Homo sapiens ITGA5 (Integrin alpha-5) (entries 1 to 286 of 859)

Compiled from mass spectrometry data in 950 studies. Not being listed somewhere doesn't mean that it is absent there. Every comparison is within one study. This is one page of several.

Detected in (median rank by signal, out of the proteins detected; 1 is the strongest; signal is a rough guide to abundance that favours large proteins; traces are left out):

- brain endothelial cells  #170 of 8500 (1 study)
- lung endothelial cells  #180 of 8500 (1 study)
- kidney endothelial cells  #180 of 8500 (1 study)
- lung microvascular endothelial cells  #140 of 4600 (1 study)
- cardiac endothelial cells  #190 of 8400 (1 study)
- liver endothelial cells  #240 of 8400 (1 study)
- brain microvascular endothelial cells  #180 of 4900 (5 studies, 140 to 350)
- blood outgrowth endothelial cells  #240 of 8300 (1 study)
- placenta barrier model  #260 of 7000 (1 study)
- coronary artery endothelial cells  #220 of 3900 (4 studies, 110 to 420)
- colon submucosa/wall  #190 of 3000 (1 study)
- urinary bladder  #240 of 4600 (1 study)
- 3D bone model  #220 of 3300 (1 study)
- HUVEC  #310 of 6000 (7 studies, 200 to 1100)
- aortic smooth muscle cells  #290 of 5300 (1 study)
- liver sinusoidal endothelial cells  #350 of 6800 (1 study)
- synovial fibroblasts  #210 of 2200 (3 studies, 170 to 940)
- appendix  #200 of 2000 (1 study)
- aortic endothelial cells  #360 of 6100 (2 studies, 180 to 540)
- internal thoracic artery endothelial cells  #260 of 3000 (1 study)
- umbilical vein endothelial cells  #350 of 5400 (5 studies, 160 to 670)
- BT40 cells  #330 of 4600 (1 study)
- EA.hy926 cells  #440 of 7900 (2 studies, 270 to 600)
- endothelial cells  #320 of 4300 (1 study)
- Ewing sarcoma cells  #440 of 7300 (1 study)
- hTERT RPE-1 cells  #450 of 7100 (3 studies, 290 to 660)
- temporal artery  #360 of 4200 (1 study)
- embryo  #190 of 1200 (1 study)
- DKFZ-BT40 cells  #450 of 5600 (1 study)
- dermal lymphatic endothelial cells  #420 of 4600 (1 study)
- pleura  #460 of 5500 (1 study)
- adipose-derived stem cells  #350 of 3100 (1 study)
- fibroblasts (Homo sapiens with Human betaherpesvirus 5)  #550 of 6900 (1 study)
- hepatic stellate cells  #530 of 6400 (1 study)
- cultured adipocytes  #540 of 6000 (1 study)
- endothelial colony forming cells  #640 of 8300 (1 study)
- brown adipocytes  #390 of 3100 (1 study)
- dermis  #360 of 2500 (2 studies, 140 to 590)
- bone marrow stromal stem cells  #450 of 3700 (1 study)
- osteoblasts  #620 of 7100 (1 study)
- tumor pericytes  #550 of 5600 (1 study)
- LX-2 cells  #670 of 7300 (2 studies, 560 to 790)
- THP-1 macrophages (Homo sapiens with Vaccinia virus)  #670 of 7200 (1 study)
- 1BR3-hTERT cells  #690 of 7400 (1 study)
- mesangial cells  #670 of 6800 (1 study)
- LPS141 cells  #660 of 6600 (1 study)
- BJ-5ta cells  #650 of 6400 (1 study)
- SCC-25 cells  #470 of 3300 (1 study)
- olfactory neuroepithelial cells  #450 of 2900 (1 study)
- KGN cells  #530 of 4100 (3 studies, 370 to 1000)
- IMR-90 cells  #730 of 7500 (1 study)
- femoral artery  #510 of 3600 (1 study)
- MDA-MB-435 cells  #380 of 2000 (1 study)
- maternal-fetal contact region  #300 of 1200 (1 study)
- cancer-associated fibroblasts  #710 of 6700 (2 studies, 270 to 1100)
- cholangiocytes  #740 of 7500 (1 study)
- granulosa cells  #550 of 4000 (4 studies, 230 to 940)
- induced hepatocytes  #680 of 5900 (1 study)
- umbilical artery  #200 of 500 (1 study)
- intracranial artery  #190 of 420 (1 study)
- articular chondrocytes  #780 of 7200 (1 study)
- ACH-3P cells  #480 of 2600 (1 study)
- HFE145 cells  #460 of 2400 (1 study)
- NCH82 cells  #480 of 2600 (1 study)
- U-87 MG cells  #680 of 5200 (4 studies, 290 to 1100)
- carotid artery  #440 of 2200 (1 study)
- synovial membrane  #800 of 7000 (1 study)
- iPSC-derived endothelial cells  #790 of 6700 (1 study)
- pericytes (Homo sapiens with Severe acute respiratory syndrome coronavirus 2)  #800 of 6500 (1 study)
- 1321N1 cells  #1000 of 11000 (1 study)
- glioblastoma cells  #820 of 6400 (3 studies, 510 to 1600)
- HFF-1 cells (Homo sapiens with Human betaherpesvirus 5)  #740 of 5100 (1 study)
- WI-38 cells  #530 of 2500 (1 study)
- occipital artery  #690 of 4200 (1 study)
- THP-1 cells (Homo sapiens with Mycobacterium marinum)  #600 of 3100 (1 study)
- fibroblasts  #830 of 5700 (6 studies, 400 to 1100)
- placental villi  #620 of 3200 (1 study)
- pericytes (Homo sapiens with Human immunodeficiency virus 1 with Severe acute respiratory syndrome coronavirus 2)  #890 of 6500 (1 study)
- meningioma  #510 of 2100 (1 study)
- cardiac microtissue  #640 of 3300 (1 study)
- hTERT-BJ-5ta fibroblasts  #530 of 2300 (1 study)
- LM3 cells  #810 of 5300 (1 study)
- dermal fibroblasts  #820 of 5300 (10 studies, middle half 680 to 900)
- meibomian gland carcinoma cells  #690 of 3800 (1 study)
- bone marrow mesenchymal stromal cells  #800 of 4800 (2 studies, 770 to 820)
- AC16 cells  #930 of 6500 (2 studies, 750 to 1100)
- hCMEC/D3 cells  #860 of 5500 (2 studies, 850 to 860)
- bone marrow mesenchymal stem cells  #730 of 4000 (3 studies, 480 to 860)
- fibroblasts (Homo sapiens with human cytomegalovirus)  #940 of 6600 (1 study)
- ECRF24 cells  #670 of 3300 (1 study)
- SGBS preadipocytes  #590 of 2600 (1 study)
- lentoid bodies  #1100 of 8700 (1 study)
- bone marrow mesenchymal progenitor cells  #690 of 3500 (1 study)
- placental villi (Homo sapiens with Zika virus)  #670 of 3200 (1 study)
- pancreatic stellate cells  #770 of 4200 (1 study)
- astrocytes (Homo sapiens with Severe acute respiratory syndrome coronavirus 2)  #890 of 5600 (1 study)
- prostate  #600 of 2500 (3 studies, 240 to 1000)
- HT-1080 cells  #840 of 5000 (5 studies, 760 to 1300)
- thoracic aorta  #1000 of 6800 (1 study)
- HFFF2 cells (Homo sapiens with Human betaherpesvirus 5)  #1000 of 6800 (1 study)
- MEG-01 cells  #1000 of 7300 (2 studies, 730 to 1300)
- Hs 578T cells  #940 of 5600 (2 studies, 420 to 1500)
- myospheres  #620 of 2500 (1 study)
- astrocytes (Homo sapiens with Human immunodeficiency virus 1 with Severe acute respiratory syndrome coronavirus 2)  #940 of 5600 (1 study)
- HGEK-16 gingival keratinocytes (Homo sapiens with Aggregatibacter actinomycetemcomitans)  #720 of 3300 (1 study)
- DKFZ-BT66 cells  #950 of 5700 (1 study)
- HFFF-TERT fibroblasts (Homo sapiens with Human betaherpesvirus 5)  #1100 of 7000 (2 studies, 770 to 1400)
- foreskin fibroblasts  #700 of 3000 (3 studies, 690 to 1100)
- THP-1 macrophages  #810 of 4000 (10 studies, middle half 620 to 1200)
- fibroblasts (Homo sapiens with Murine respirovirus)  #1100 of 7300 (1 study)
- kidney tubular epithelial cells  #1200 of 9200 (1 study)
- HFFF2 cells  #1100 of 6700 (1 study)
- cytotrophoblast progenitor cells  #700 of 2900 (1 study)
- Kasumi-1 cells  #880 of 4500 (3 studies, 54 to 2800)
- valve interstitial cells  #1100 of 7600 (1 study)
- osteosarcoma cells  #1100 of 7100 (1 study)
- mesenchymal stem cells  #910 of 4800 (4 studies, 640 to 1300)
- aortic valve  #820 of 3800 (1 study)
- epidermal keratinocytes  #610 of 2100 (2 studies, 340 to 880)
- bone marrow stromal cells  #710 of 2800 (2 studies, 580 to 830)
- 1411H cells  #610 of 2100 (1 study)
- macrophages  #800 of 3600 (2 studies, 780 to 820)
- uterosacral ligament  #400 of 870 (1 study)
- SCaBER cells  #990 of 5400 (1 study)
- HCA2 fibroblasts  #600 of 2000 (1 study)
- trophectoderm stem cells  #750 of 3000 (1 study)
- Tig120 fibroblasts  #800 of 3500 (1 study)
- OCI-AML3 cells  #900 of 4300 (3 studies, 200 to 1800)
- intestine  #700 of 2600 (1 study)
- monocyte-derived macrophages  #980 of 5000 (8 studies, middle half 790 to 1300)
- skeletal muscle myotubes  #820 of 3400 (2 studies, 770 to 870)
- H1975 cells  #770 of 3000 (1 study)
- skin fibroblasts  #900 of 4100 (9 studies, middle half 680 to 1400)
- giant cell tumor of bone cells  #1200 of 7000 (1 study)
- olfactory mucosa  #830 of 3300 (1 study)
- astrocytes  #910 of 4000 (3 studies, 630 to 930)
- DU145 cells  #1100 of 6200 (2 studies, 1100 to 1200)
- H4 cells  #1000 of 5100 (1 study)
- pericytes  #1200 of 6500 (1 study)
- HGEK-16 gingival keratinocytes (Homo sapiens with Aggregatibacter aphrophilus)  #850 of 3300 (1 study)
- colon  #980 of 4400 (7 studies, 250 to 2400)
- HFF-1 cells  #1000 of 4700 (4 studies, 780 to 1200)
- RPE1 cells  #820 of 3000 (5 studies, 530 to 1700)
- SF188 cells  #790 of 2800 (1 study)
- THP-1 cells  #1000 of 4400 (19 studies, middle half 710 to 1500)
- HGEK-16 gingival keratinocytes (Homo sapiens with Aggregatibacter aphrophilus with Aggregatibacter actinomycetemcomitans)  #880 of 3300 (1 study)
- neural stem cells  #1400 of 8400 (2 studies)
- proximal tubular epithelial cells  #1200 of 6400 (1 study)
- cardiac fibroblasts  #900 of 3200 (2 studies, 880 to 920)
- HSMM-C3 cells  #1000 of 4100 (1 study)
- bronchoalveolar lavage fluid  #930 of 3200 (2 studies, 730 to 1100)
- HFF-1 cells (Homo sapiens with Monkeypox virus)  #910 of 3000 (1 study)
- HLE-B3 cells  #1100 of 4600 (1 study)
- ME-1 cells  #1300 of 5800 (1 study)
- endometrial stromal cells  #590 of 1300 (1 study)
- ARPE-19 cells  #1400 of 6600 (2 studies, 1100 to 1600)
- CuFi-5 cells  #1000 of 3700 (1 study)
- dental pulp stem cells  #1100 of 4400 (1 study)
- WPMY-1 cells  #940 of 3100 (1 study)
- coronary artery smooth muscle cells  #1000 of 3600 (2 studies, 900 to 1100)
- hESC-derived organoids  #1400 of 7200 (1 study)
- HFFF-TERT fibroblasts (Homo sapiens with human cytomegalovirus)  #1300 of 5800 (1 study)
- SUM159PT cells  #1300 of 5600 (6 studies, 740 to 3300)
- lung adenocarcinoma cells  #1500 of 7100 (2 studies, 1400 to 1500)
- platelets  #1000 of 3500 (5 studies, 730 to 1500)
- HFFF-TERT fibroblasts (Homo sapiens with Vaccinia virus)  #1500 of 6900 (2 studies, 980 to 2000)
- U937 cells  #1300 of 5400 (6 studies, 230 to 2000)
- HPNE cells  #1300 of 4900 (1 study)
- HGEK-16 gingival keratinocytes  #1000 of 3100 (1 study)
- AC16 cells (Homo sapiens with Severe acute respiratory syndrome coronavirus 2)  #1200 of 4400 (1 study)
- hepatocyte-like cells  #1000 of 3300 (1 study)
- keratinocytes  #1200 of 4100 (4 studies, 950 to 1400)
- mature monocyte-derived dendritic cells  #1100 of 3800 (1 study)
- RMG-1 cells  #920 of 2500 (1 study)
- sonicate fluid  #950 of 2700 (1 study)
- liver metastasis  #1500 of 7000 (1 study)
- endometrial organoids  #600 of 1100 (1 study)
- ML-2 cells  #1400 of 5800 (1 study)
- iPSC-derived cardioids  #1300 of 4600 (1 study)
- MV4-11 cells  #1500 of 6300 (6 studies, 230 to 3500)
- tumor-associated macrophages  #1300 of 4700 (2 studies, 1000 to 1600)
- decidua  #840 of 1900 (1 study)
- microglia  #1600 of 7200 (1 study)
- monocyte-derived mature dendritic cells (Homo sapiens with Human alphaherpesvirus 2)  #1200 of 3900 (1 study)
- GAMG cells  #1600 of 7000 (2 studies, 1200 to 2100)
- iPSC-derived myoblasts  #1500 of 5700 (1 study)
- transplanted colon organoids  #1600 of 6700 (1 study)
- dermal microvascular endothelial cells  #1600 of 6700 (2 studies, 900 to 2300)
- myoblasts (Homo sapiens with Zika virus)  #1100 of 3300 (1 study)
- MFM223 and MDA-MB-231 cells  #1700 of 6900 (1 study)
- HFFF-TERT fibroblasts  #1700 of 6900 (2 studies, 1100 to 2200)
- U1 cells (Homo sapiens with Human immunodeficiency virus 1)  #1600 of 6400 (1 study)
- mature monocyte-derived dendritic cells (Homo sapiens with human herpesvirus 1)  #1300 of 3800 (1 study)
- adipocytes  #1100 of 3000 (1 study)
- MCF10A cells  #1600 of 6300 (7 studies, 860 to 3300)
- pancreatic cancer cells  #1600 of 5900 (2 studies, 1300 to 1900)
- heart left ventricle  #1700 of 6800 (2 studies, 1300 to 2100)
- SNU-423 cells  #1700 of 6600 (1 study)
- K029A cells  #1700 of 6300 (1 study)
- monocyte-derived mature dendritic cells (Homo sapiens with Human alphaherpesvirus 1)  #1300 of 3900 (1 study)
- cartilage chondrocytes  #1200 of 3100 (1 study)
- HUVEC-CS cells  #1600 of 5900 (1 study)
- monocyte-derived mature dendritic cells  #1300 of 3900 (1 study)
- liver spheroids  #1600 of 5900 (1 study)
- RPTEC/TERT1 cells  #1400 of 4000 (1 study)
- BJ fibroblasts  #1100 of 2500 (1 study)
- HMEC-1 cells  #1300 of 3300 (1 study)
- N/TERT-1 keratinocytes  #1800 of 6900 (1 study)
- SaOS-2 cells  #1600 of 5400 (2 studies, 780 to 2400)
- MOLM-13 cells  #1500 of 4800 (4 studies, 1200 to 2300)
- HL-60 cells  #1600 of 5500 (4 studies, 1200 to 1900)
- PLB-985 cells  #1700 of 5900 (1 study)
- bronchial epithelial cells (Homo sapiens with Severe acute respiratory syndrome coronavirus 2)  #1600 of 5400 (1 study)
- SK-MEL-147 cells  #2000 of 8000 (1 study)
- UT-7 cells  #1700 of 5900 (1 study)
- myoblasts  #1200 of 2700 (2 studies, 1100 to 1200)
- bronchial epithelial cells  #1700 of 5500 (1 study)
- SNU-387 cells  #1800 of 6300 (2 studies, 1200 to 2400)
- oral squamous cell carcinoma tissue  #920 of 1700 (1 study)
- MDA-MB-231-LM2 cells  #1700 of 5600 (1 study)
- Huh7 cells  #1900 of 7300 (10 studies, middle half 1200 to 2800)
- NCI-H1975 cells  #1700 of 5500 (2 studies, 1600 to 1800)
- bile duct  #1600 of 4600 (1 study)
- midbrain organoids  #1800 of 6300 (1 study)
- hepatic progenitor cells  #1300 of 3400 (1 study)
- mature monocyte-derived dendritic cells (Homo sapiens with human herpesvirus 2)  #1400 of 3800 (1 study)
- peripheral blood AML blasts  #1700 of 5500 (1 study)
- iPSC-derived skeletal muscle cells  #780 of 1200 (1 study)
- TEX cells  #1900 of 6800 (1 study)
- fibroblastic foci  #1200 of 2700 (1 study)
- placenta  #1000 of 2000 (2 studies, 680 to 1400)
- OCI-AML2 cells  #1700 of 5200 (2 studies, 1100 to 2200)
- NB4 cells  #1800 of 6000 (1 study)
- skeletal muscle  #1600 of 4600 (2 studies, 820 to 2300)
- kidney  #1900 of 6400 (1 study)
- AML cells  #1800 of 5800 (4 studies, 1500 to 2500)
- bronchial epithelial cells (Homo sapiens with Severe acute respiratory syndrome-related coronavirus)  #1700 of 5400 (1 study)
- TIG-3 cells  #1900 of 6700 (1 study)
- MM6 cells  #1900 of 5900 (1 study)
- metastatic pancreatic ductal adenocarcinoma tumor  #2000 of 7000 (1 study)
- iPSC-derived macrophages  #1600 of 4500 (4 studies, 1300 to 1700)
- circulating osteoprogenitor cells  #1300 of 2900 (1 study)
- iPSC-derived cardiomyocytes  #1900 of 6000 (7 studies, 960 to 2700)
- subcutaneous adipose tissue  #1700 of 4800 (2 studies, 1400 to 2000)
- mitral valve  #1300 of 3000 (1 study)
- oral squamous cell carcinoma  #1700 of 4600 (1 study)
- OV231 cells  #2100 of 7200 (1 study)
- MRC-5 cells (Homo sapiens with Simian adenovirus Y25 with Severe acute respiratory syndrome coronavirus 2)  #1900 of 5900 (1 study)
- breast  #2000 of 6600 (2 studies, 1700 to 2400)
- Huh-7 Lunet cells  #1300 of 2700 (1 study)
- limbal epithelial stem cells  #1600 of 4100 (1 study)
- peripheral blood leukemia cells  #1900 of 5600 (3 studies, 1700 to 2000)
- organotypic epidermis  #2100 of 6700 (1 study)
- THP-1 cells (Homo sapiens with Semliki Forest virus)  #1800 of 4900 (1 study)
- HMC3 cells  #2300 of 8100 (2 studies, 1100 to 3500)
- cultured breast cell line  #2100 of 6900 (1 study)
- monocytes (Homo sapiens with Zika virus)  #1400 of 2800 (1 study)
- HFF cells infected with parasites (Toxoplasma gondii with Homo sapiens)  #1600 of 4000 (1 study)
- carotid atherosclerotic plaque  #1700 of 4400 (1 study)
- seminal vesicle  #1100 of 1800 (1 study)
- AML blasts  #2000 of 5800 (2 studies, 1600 to 2400)
- NCI-H2030 cells  #1900 of 5600 (2 studies, 1600 to 2300)
- A549 cells (Homo sapiens with Influenza A virus)  #2400 of 8600 (3 studies, 2200 to 3300)
- A375R cells  #2000 of 5600 (1 study)
- pancreatic tumor  #2300 of 7600 (3 studies, 1600 to 3500)
- trophoblast stem cells  #1900 of 5200 (2 studies, 1400 to 2400)
- LM2 cells  #2200 of 7400 (1 study)
- KG-1a cells  #2000 of 6000 (1 study)
- iPSC-derived microglia  #2200 of 6700 (2 studies, 1800 to 2500)
- colon mucosa  #1700 of 4200 (3 studies, 1300 to 1800)
- HFE cells  #1100 of 1700 (1 study)
- MDA-MB-231 cells  #1800 of 4800 (30 studies, middle half 1500 to 2200)
- Panc-1 cells  #2300 of 7200 (4 studies, 1300 to 3100)
- monocyte-derived dendritic cells  #1200 of 2100 (1 study)
- myotubes  #1300 of 2500 (3 studies, 680 to 1600)
- BeWo b30 cells  #1700 of 4000 (1 study)
- skin  #1800 of 4200 (6 studies, 1300 to 2200)
- iPSC-derived astrocytes (Homo sapiens with JC polyomavirus)  #2400 of 7600 (1 study)
- HBLAK cells  #1300 of 2400 (1 study)
- iPSC-derived podocytes  #1600 of 3400 (1 study)
- NALM-6 cells  #2500 of 8100 (1 study)
- SK-HEP-1 cells  #1700 of 3600 (1 study)
- LN-229 cells  #1500 of 2900 (1 study)
- Mono-Mac-6 cells  #2100 of 6000 (1 study)
- EGI-1 cells  #2100 of 5800 (1 study)
- melanoma  #2400 of 7300 (3 studies, 2100 to 5000)